## TGD2 (Protein TRIGALACTOSYLDIACYLGLYCEROL 2, chloroplastic), Arabidopsis thaliana

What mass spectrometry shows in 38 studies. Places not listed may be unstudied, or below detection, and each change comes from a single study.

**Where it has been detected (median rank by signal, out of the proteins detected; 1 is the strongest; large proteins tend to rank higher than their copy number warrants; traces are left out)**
  seed: no. 1100 of 7800 (1 study)
  leaf epidermis (Arabidopsis thaliana with Fusarium graminearum): no. 1300 of 3600 (1 study)
  seedling: no. 1500 of 4500 (14 studies, middle half 1400 to 2200)
  whole plant: no. 1600 of 4600 (5 studies, 1300 to 3600)
  shoot: no. 1600 of 4400 (5 studies, 250 to 2700)
  leaf: no. 1400 of 3100 (7 studies, 800 to 2600)
  leaf epidermis: no. 1600 of 3700 (1 study)
  rosette: no. 1900 of 4600 (2 studies, 1800 to 2000)
  seedling (Arabidopsis thaliana with Actinacidiphila bryophytorum): no. 1400 of 2400 (1 study)
  seedling (Arabidopsis thaliana with Actinacidiphila cocklensis): no. 1400 of 2400 (1 study)
  root: no. 4000 of 7600 (3 studies, 3200 to 5100)

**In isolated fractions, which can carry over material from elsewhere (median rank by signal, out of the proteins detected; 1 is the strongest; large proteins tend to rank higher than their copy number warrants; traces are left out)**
  leaf, chloroplasts: no. 290 of 1400 (1 study)
  seed, polysomes: no. 610 of 5300 (1 study)
  root, plasma membrane: no. 1100 of 4800 (1 study)

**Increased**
  72 h white light vs 0 h (etiolated) — whole seedlings of Arabidopsis thaliana Col-0 grown 3 days in the dark — 1.7× (n=3)
  96 h white light vs 0 h (etiolated) — whole seedlings of Arabidopsis thaliana Col-0 grown 3 days in the dark — 1.8× (n=3)

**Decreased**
  lincomycin vs untreated, in Col-0 — 6-day-old Arabidopsis thaliana Col-0 seedlings — 2.7× (n=3)
  nitrogen starvation vs control with nitrogen — Arabidopsis thaliana Col-0 plants — 2.6× (n=4)
  carbon starvation vs control with carbon, in atg5 knockout — Arabidopsis thaliana plants — 1.7× (n=4)

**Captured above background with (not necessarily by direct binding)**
  Tic22-TurboID vs no TurboID, Col-0, high light — streptavidin pull-downs of biotinylated proteins from leaves of Arabidopsis thaliana plants — quantified only in Tic22-TID Col-0 HL (n=3)